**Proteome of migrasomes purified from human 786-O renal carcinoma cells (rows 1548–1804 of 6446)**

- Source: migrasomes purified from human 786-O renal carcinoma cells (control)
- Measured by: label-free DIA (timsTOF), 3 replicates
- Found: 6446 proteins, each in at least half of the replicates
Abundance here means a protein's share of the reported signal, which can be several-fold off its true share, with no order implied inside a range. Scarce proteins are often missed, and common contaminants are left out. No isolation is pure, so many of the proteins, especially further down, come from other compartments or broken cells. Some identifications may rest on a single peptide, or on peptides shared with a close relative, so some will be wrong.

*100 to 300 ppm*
gene	protein name	usual location
ABCC4	ATP-binding cassette sub-family C member 4	basolateral cell membrane and apical cell membrane
ABCF3	ATP-binding cassette sub-family F member 3	
ACADM	Medium-chain specific acyl-CoA dehydrogenase, mitochondrial	mitochondrion
ACADS	Short-chain specific acyl-CoA dehydrogenase, mitochondrial	mitochondrion
ACADSB	Short/branched chain specific acyl-CoA dehydrogenase, mitochondrial	mitochondrion
ACTR10	Actin-related protein 10	cytoplasm and cytoskeleton
ADD1	Alpha-adducin	cytoplasm and cytoskeleton
AGRN	Agrin	secreted and extracellular space
AIDA	Axin interactor, dorsalization-associated protein	
AIG1	Androgen-induced gene 1 protein	cell membrane
AIMP1	Aminoacyl tRNA synthase complex-interacting multifunctional protein 1	nucleus and cytoplasm
AIMP2	Aminoacyl tRNA synthase complex-interacting multifunctional protein 2	cytoplasm and cytosol
AKAP12	A-kinase anchor protein 12	cytoplasm and cell cortex
ALDH1A1	Aldehyde dehydrogenase 1A1	cytoplasm and cytosol
ALG5	Dolichyl-phosphate beta-glucosyltransferase	endoplasmic reticulum
ANKFY1	Rabankyrin-5	cytoplasm and endosome membrane
ANKRD28	Serine/threonine-protein phosphatase 6 regulatory ankyrin repeat subunit A	nucleus and nucleoplasm
ANO10	Anoctamin-10	cell membrane
AP1M1	AP-1 complex subunit mu-1	Golgi and cytoplasmic vesicle
AP2M1	AP-2 complex subunit mu	cell membrane and membrane
ARHGAP1	Rho GTPase-activating protein 1	cytoplasm
ARL3	ADP-ribosylation factor-like protein 3	Golgi and cytoplasm
ARL6IP1	ADP-ribosylation factor-like protein 6-interacting protein 1	endomembrane system and endoplasmic reticulum
ARPC1B	Actin-related protein 2/3 complex subunit 1B	cytoplasm and cytoskeleton
ARPC4	Actin-related protein 2/3 complex subunit 4	cytoplasm and cytoskeleton
ATG3	Ubiquitin-like-conjugating enzyme ATG3	cytoplasm
ATP6V1A	V-type proton ATPase catalytic subunit A	cytoplasm and cytosol
AXIN1	Axin-1	cytoplasm and nucleus
BAZ1B	Tyrosine-protein kinase BAZ1B	nucleus
BPTF	Nucleosome-remodeling factor subunit BPTF	cytoplasm and nucleus
BRINP1	BMP/retinoic acid-inducible neural-specific protein 1	cytoplasm
CAPNS1	Calpain small subunit 1	cytoplasm and cell membrane
CARHSP1	Calcium-regulated heat-stable protein 1	cytoplasm and p-body
CARS2	Probable cysteine--tRNA ligase, mitochondrial	mitochondrion
CAST	Calpastatin	
CCDC124	Coiled-coil domain-containing protein 124	cytoplasm and cytoskeleton
CD40	Tumor necrosis factor receptor superfamily member 5	cell membrane and secreted
CHD5	Chromodomain-helicase-DNA-binding protein 5	nucleus and chromosome
CHMP6	Charged multivesicular body protein 6	endomembrane system and endosome membrane
CLASP1	CLIP-associating protein 1	cytoplasm and cytoskeleton
CLUH	Clustered mitochondria protein homolog	cytoplasm and cytoplasmic granule
CMC2	COX assembly mitochondrial protein 2 homolog	mitochondrion
COL2A1	Collagen alpha-1(II) chain	secreted and extracellular space
COL6A1	Collagen alpha-1(VI) chain	secreted and extracellular space
COPG1	Coatomer subunit gamma-1	cytoplasm and Golgi
CRAT	Carnitine O-acetyltransferase	endoplasmic reticulum and peroxisome
CRYBG1	Beta/gamma crystallin domain-containing protein 1	
CXADR	Coxsackievirus and adenovirus receptor	cell membrane and basolateral cell membrane
CYBC1	Cytochrome b-245 chaperone 1	endoplasmic reticulum
DACH1	Dachshund homolog 1	nucleus
DAZAP1	DAZ-associated protein 1	cytoplasm and nucleus
DDX1	ATP-dependent RNA helicase DDX1	nucleus and cytoplasm
DDX18	ATP-dependent RNA helicase DDX18	nucleus and nucleolus
DDX28	Probable ATP-dependent RNA helicase DDX28	nucleus and mitochondrion
DDX39B	Spliceosome RNA helicase DDX39B	nucleus and cytoplasm
DDX5	Probable ATP-dependent RNA helicase DDX5	nucleus and nucleolus
DNAJB1	DnaJ homolog subfamily B member 1	cytoplasm and nucleus
DNAJC30	DnaJ homolog subfamily C member 30, mitochondrial	mitochondrion
DOCK7	Dedicator of cytokinesis protein 7	cell projection and axon
DOHH	Deoxyhypusine hydroxylase	
DTD1	D-aminoacyl-tRNA deacylase 1	nucleus and cytoplasm
DYNLT1	Dynein light chain Tctex-type 1	Golgi and cytoplasm
EARS2	Nondiscriminating glutamyl-tRNA synthetase EARS2, mitochondrial	mitochondrion
EFR3A	Protein EFR3 homolog A	cell membrane and cytoplasm
EFTUD2	116 kDa U5 small nuclear ribonucleoprotein component	nucleus
EHD2	EH domain-containing protein 2	cell membrane and membrane
EHD3	EH domain-containing protein 3	recycling endosome membrane and cell membrane
EHHADH	Peroxisomal bifunctional enzyme	peroxisome
EIF2B1	Translation initiation factor eIF2B subunit alpha	cytoplasm and cytosol
EIF3K	Eukaryotic translation initiation factor 3 subunit K	nucleus and cytoplasm
EIF3L	Eukaryotic translation initiation factor 3 subunit L	cytoplasm
ELMOD2	ELMO domain-containing protein 2	
ELP3	Elongator complex protein 3	cytoplasm and nucleus
EMC6	ER membrane protein complex subunit 6	endoplasmic reticulum
EMC8	ER membrane protein complex subunit 8	endoplasmic reticulum
ENAH	Protein enabled homolog	cytoplasm and cytoskeleton
ERAP1	Endoplasmic reticulum aminopeptidase 1	endoplasmic reticulum
ERBIN	Erbin	cell junction and hemidesmosome
FAF1	FAS-associated factor 1	nucleus
FAM107B	Protein FAM107B	
FERMT2	Fermitin family homolog 2	cytoplasm and cell cortex
FLII	Protein flightless-1 homolog	nucleus and cytoplasm
FRMD6	FERM domain-containing protein 6	cytoplasm and cell membrane
FXR1	RNA-binding protein FXR1	cytoplasm and cytoplasmic ribonucleoprotein granule
GCDH	Glutaryl-CoA dehydrogenase, mitochondrial	mitochondrion
GFPT1	Glutamine--fructose-6-phosphate aminotransferase [isomerizing] 1	
GIT1	ARF GTPase-activating protein GIT1	cytoplasm and synapse
GNPNAT1	Glucosamine 6-phosphate N-acetyltransferase	Golgi and endosome membrane
GOLGA7	Golgin subfamily A member 7	Golgi
GP1BB	Platelet glycoprotein Ib beta chain	membrane
GPR176	G-protein coupled receptor 176	cell membrane
GYG1	Glycogenin-1	cytoplasm and nucleus
HDGF	Hepatoma-derived growth factor	nucleus and cytoplasm
HS2ST1	Heparan sulfate 2-O-sulfotransferase 1	Golgi
HUWE1	E3 ubiquitin-protein ligase HUWE1	cytoplasm and nucleus
IDI1	Isopentenyl-diphosphate Delta-isomerase 1	peroxisome
IGF2BP2	Insulin-like growth factor 2 mRNA-binding protein 2	nucleus and cytoplasm
IMPA1	Inositol monophosphatase 1	cytoplasm
ISCU	Iron-sulfur cluster assembly enzyme ISCU	mitochondrion and cytoplasm
ITM2B	Integral membrane protein 2B	Golgi and cell membrane
KIF2A	Kinesin-like protein KIF2A	cytoplasm and cytoskeleton
LACTB	Serine beta-lactamase-like protein LACTB, mitochondrial	mitochondrion
LAMB2	Laminin subunit beta-2	secreted and extracellular space
LAMB3	Laminin subunit beta-3	secreted and extracellular space
LAMTOR1	Ragulator complex protein LAMTOR1	lysosome and late endosome membrane
LCA5	Lebercilin	cytoplasm and cytoskeleton
LEMD2	LEM domain-containing protein 2	nucleus and cytoplasm
LGALS8	Galectin-8	cytoplasmic vesicle and cytoplasm
LLGL1	Lethal(2) giant larvae protein homolog 1	early endosome membrane and Golgi
LSM2	U6 snRNA-associated Sm-like protein LSm2	nucleus
LSM8	U6 snRNA-associated Sm-like protein LSm8	nucleus
MAP1LC3B2/MAP1LC3B	Microtubule-associated protein 1 light chain 3 beta 2	cytoplasmic vesicle and autophagosome membrane
MAPK3	Mitogen-activated protein kinase 3	cytoplasm and nucleus
MAPK8	Mitogen-activated protein kinase 8	cytoplasm and nucleus
MARS1	Methionine--tRNA ligase, cytoplasmic	cytoplasm and cytosol
MCM3	DNA replication licensing factor MCM3	nucleus and chromosome
MCM7	DNA replication licensing factor MCM7	nucleus and chromosome
ME1	NADP-dependent malic enzyme	cytoplasm
MFF	Mitochondrial fission factor	mitochondrion and peroxisome
MICAL3	[F-actin]-monooxygenase MICAL3	cytoplasm and cell cortex
MICU1	Calcium uptake protein 1, mitochondrial	mitochondrion
MOB1B	MOB kinase activator 1B	cytoplasm and nucleus
MRPL2	Large ribosomal subunit protein uL2m	mitochondrion
MRPL20	Large ribosomal subunit protein bL20m	mitochondrion
MRPL24	Large ribosomal subunit protein uL24m	mitochondrion
MRPL30	Large ribosomal subunit protein uL30m	mitochondrion
MRPL4	Large ribosomal subunit protein uL4m	mitochondrion
MRPS12	Small ribosomal subunit protein uS12m	mitochondrion
MRPS24	Small ribosomal subunit protein uS3m	mitochondrion
MSMO1	Methylsterol monooxygenase 1	endoplasmic reticulum
MT-CO2	Cytochrome c oxidase subunit 2	mitochondrion
MT-CO3	Cytochrome c oxidase subunit 3	mitochondrion
MTSS2	Protein MTSS 2	cytoplasm and cell projection
MXRA7	Matrix-remodeling-associated protein 7	membrane
NAGA	Alpha-N-acetylgalactosaminidase	lysosome
NAPG	Gamma-soluble NSF attachment protein	membrane and Golgi
NASP	Nuclear autoantigenic sperm protein	cytoplasm and nucleus
NDUFB8	NADH dehydrogenase [ubiquinone] 1 beta subcomplex subunit 8, mitochondrial	mitochondrion
NLN	Neurolysin, mitochondrial	mitochondrion and cytoplasm
NME2P1	Putative nucleoside diphosphate kinase	
NMT1	Glycylpeptide N-tetradecanoyltransferase 1	cytoplasm and cytosol
NOCT	Nocturnin	cytoplasm and nucleus
NPC2	NPC intracellular cholesterol transporter 2	secreted and endoplasmic reticulum
NSDHL	Sterol-4-alpha-carboxylate 3-dehydrogenase, decarboxylating	endoplasmic reticulum and lipid droplet
NUP210	Nuclear pore membrane glycoprotein 210	nucleus and nuclear pore complex
NUP85	Nuclear pore complex protein Nup85	nucleus and nuclear pore complex
NUP98	Nuclear pore complex protein Nup98-Nup96	nucleus and nuclear pore complex
NUS1	Dehydrodolichyl diphosphate synthase complex subunit NUS1	endoplasmic reticulum
OSBP	Oxysterol-binding protein 1	cytoplasm and cytosol
PAFAH1B2	Platelet-activating factor acetylhydrolase IB subunit alpha2	cytoplasm
PALS2	Protein PALS2	membrane
PARP1	Poly [ADP-ribose] polymerase 1	chromosome and nucleus
PARP4	Protein mono-ADP-ribosyltransferase PARP4	cytoplasm and nucleus
PARVB	Beta-parvin	cell junction and focal adhesion
PCYOX1	Prenylcysteine oxidase 1	lysosome
PDAP1	28 kDa heat- and acid-stable phosphoprotein	
PDXK	Pyridoxal kinase	cytoplasm and cytosol
PGM1	Phosphoglucomutase-1	cytoplasm
PIGX	GPI alpha-1,4-mannosyltransferase I, stabilizing subunit	endoplasmic reticulum
PITRM1	Presequence protease, mitochondrial	mitochondrion
PLAUR	Urokinase plasminogen activator surface receptor	cell membrane and cell projection
PMPCB	Mitochondrial-processing peptidase subunit beta	mitochondrion
PNPLA4	Patatin-like phospholipase domain-containing protein 4	mitochondrion
POFUT2	GDP-fucose protein O-fucosyltransferase 2	endoplasmic reticulum and Golgi
POGLUT1	Protein O-glucosyltransferase 1	endoplasmic reticulum
POLR2H	DNA-directed RNA polymerases I, II, and III subunit RPABC3	nucleus and nucleolus
POLRMT	DNA-directed RNA polymerase, mitochondrial	mitochondrion
PPA2	Inorganic pyrophosphatase 2, mitochondrial	mitochondrion
PPIL1	Peptidyl-prolyl cis-trans isomerase-like 1	nucleus
PPP1R7	Protein phosphatase 1 regulatory subunit 7	nucleus
PPP2CA	Serine/threonine-protein phosphatase 2A catalytic subunit alpha isoform	cytoplasm and nucleus
PPP3CA	Protein phosphatase 3 catalytic subunit alpha	cytoplasm and cell membrane
PPT1	Palmitoyl-protein thioesterase 1	lysosome and secreted
PRKACA	cAMP-dependent protein kinase catalytic subunit alpha	cytoplasm and cell membrane
PRKAR1A	cAMP-dependent protein kinase type I-alpha regulatory subunit	cell membrane
PRKCD	Protein kinase C delta type	cytoplasm and perinuclear region
PRPS1	Ribose-phosphate pyrophosphokinase 1	
PRPS1L1	Ribose-phosphate pyrophosphokinase 3	
PRPSAP1	Phosphoribosyl pyrophosphate synthase-associated protein 1	
PSAT1	Phosphoserine aminotransferase	
PSMA3	Proteasome subunit alpha type-3	cytoplasm and nucleus
PSMA7	Proteasome subunit alpha type-7	cytoplasm and nucleus
PSMB1	Proteasome subunit beta type-1	cytoplasm and nucleus
PSMG1	Proteasome assembly chaperone 1	cytoplasm and endoplasmic reticulum
PSPH	Phosphoserine phosphatase	cytoplasm and cytosol
PTGR1	Prostaglandin reductase 1	cytoplasm
PTPN1	Tyrosine-protein phosphatase non-receptor type 1	endoplasmic reticulum
PTPRA	Receptor-type tyrosine-protein phosphatase alpha	cell membrane and cell junction
RAB34	Ras-related protein Rab-34	cytoplasm and Golgi
RAB3B	Ras-related protein Rab-3B	cell membrane and Golgi
RANGAP1	Ran GTPase-activating protein 1	cytoplasm and nucleus
RASA1	Ras GTPase-activating protein 1	cytoplasm
RBM39	RNA-binding protein 39	nucleus
RPL19	Large ribosomal subunit protein eL19	cytoplasm
RPL21	Large ribosomal subunit protein eL21	cytoplasm and cytosol
RPS10	Small ribosomal subunit protein eS10	cytoplasm and nucleus
RPS19	Small ribosomal subunit protein eS19	cytoplasm and nucleus
RRAD	GTP-binding protein RAD	cell membrane
RSU1	Ras suppressor protein 1	
S100A1	Protein S100-A1	cytoplasm and sarcoplasmic reticulum
S100A6	Protein S100-A6	nucleus and cytoplasm
SARS2	Serine--tRNA ligase, mitochondrial	mitochondrion
SDF2L1	Stromal cell-derived factor 2-like protein 1	endoplasmic reticulum
SEC22B	Vesicle-trafficking protein SEC22b	endoplasmic reticulum and Golgi
SERPINB7	Serpin B7	cytoplasm
SFT2D2	Vesicle transport protein SFT2B	membrane
SGTA	Small glutamine-rich tetratricopeptide repeat-containing protein alpha	cytoplasm and nucleus
SH3BP4	SH3 domain-binding protein 4	membrane and clathrin-coated pit
SLC25A12	Electrogenic aspartate/glutamate antiporter SLC25A12, mitochondrial	mitochondrion
SLC25A29	Mitochondrial basic amino acids transporter	mitochondrion
SLC26A2	Sulfate transporter	cell membrane and apical cell membrane
SLC37A4	Glucose-6-phosphate exchanger SLC37A4	endoplasmic reticulum
SLC38A5	Sodium-coupled neutral amino acid transporter 5	cell membrane
SLC44A1	Choline transporter-like protein 1	cell membrane and mitochondrion
SLC6A6	Sodium- and chloride-dependent taurine transporter	cell membrane
SLIRP	SRA stem-loop-interacting RNA-binding protein, mitochondrial	mitochondrion and nucleus
SMIM12	Small integral membrane protein 12	membrane
SNRNP70	U1 small nuclear ribonucleoprotein 70 kDa	nucleus and nucleoplasm
SNX6	Sorting nexin-6	early endosome and early endosome membrane
SPAG9	C-Jun-amino-terminal kinase-interacting protein 4	cytoplasm and perinuclear region
SQLE	Squalene monooxygenase	microsome membrane and endoplasmic reticulum
SRP9	Signal recognition particle 9 kDa protein	cytoplasm
SRPK1	SRSF protein kinase 1	cytoplasm and nucleus
SRPRA	Signal recognition particle receptor subunit alpha	endoplasmic reticulum
SSB	Lupus La protein	nucleus
STAMBP	STAM-binding protein	nucleus and membrane
STAT3	Signal transducer and activator of transcription 3	cytoplasm and nucleus
SUMO2	Small ubiquitin-related modifier 2	nucleus and pml body
SYNCRIP	Heterogeneous nuclear ribonucleoprotein Q	cytoplasm and microsome
TIMMDC1	Complex I assembly factor TIMMDC1, mitochondrial	mitochondrion
TIMP2	Metalloproteinase inhibitor 2	secreted
TJP1	Tight junction protein 1	cell membrane and cell junction
TMEM126A	Transmembrane protein 126A	mitochondrion
TMEM167A	Protein kish-A	Golgi
TMEM259	Membralin	endoplasmic reticulum
TMEM65	Transmembrane protein 65	cell membrane and mitochondrion
TMTC3	Protein O-mannosyl-transferase TMTC3	membrane and endoplasmic reticulum
TNKS1BP1	182 kDa tankyrase-1-binding protein	nucleus and cytoplasm
TNPO2	Transportin-2	cytoplasm and nucleus
TPD52L2	Tumor protein D54	
TPM2	Tropomyosin beta chain	cytoplasm and cytoskeleton
TRAM1	Translocating chain-associated membrane protein 1	endoplasmic reticulum
TRIP13	Pachytene checkpoint protein 2 homolog	
UBE2G1	Ubiquitin-conjugating enzyme E2 G1	
UBE2O	(E3-independent) E2 ubiquitin-conjugating enzyme	cytoplasm and nucleus
UPF1	Regulator of nonsense transcripts 1	cytoplasm and p-body
USO1	General vesicular transport factor p115	cytoplasm and cytosol
USP25	Ubiquitin carboxyl-terminal hydrolase 25	cytoplasm and nucleus
VCAM1	Vascular cell adhesion protein 1	cell membrane and secreted
VPS45	Vacuolar protein sorting-associated protein 45	Golgi and endosome membrane
VPS52	Vacuolar protein sorting-associated protein 52 homolog	Golgi and endosome membrane
VTI1B	Vesicle transport through interaction with t-SNAREs homolog 1B	early endosome membrane and late endosome membrane
VWA8	von Willebrand factor A domain-containing protein 8	mitochondrion and peroxisome
WASF3	Actin-binding protein WASF3	cytoplasm and cytoskeleton
XPO5	Exportin-5	nucleus and cytoplasm
YME1L1	ATP-dependent zinc metalloprotease YME1L1	mitochondrion
YTHDF2	YTH domain-containing family protein 2	cytoplasm and cytosol